TENT5B, Terminal nucleotidyltransferase 5B in Homo sapiens

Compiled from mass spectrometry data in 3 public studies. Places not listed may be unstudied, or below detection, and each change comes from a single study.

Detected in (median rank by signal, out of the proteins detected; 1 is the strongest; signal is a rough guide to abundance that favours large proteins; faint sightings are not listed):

blastocyst — no. 3400 of 5800 (1 study)
germinal vesicle oocytes — no. 3700 of 6000 (1 study)

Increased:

embryoid body differentiation vs undifferentiated stem cells, in embryoid bodies differentiated from human HS980 embryonic stem cells vs human HS980 embryonic stem cells: 1.5× (n=3)

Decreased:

day 3 of neuronal differentiation vs undifferentiated iPSCs, in human KOLF2.1J iPSCs differentiated into neurons in culture: quantified only in day 0 (n=5)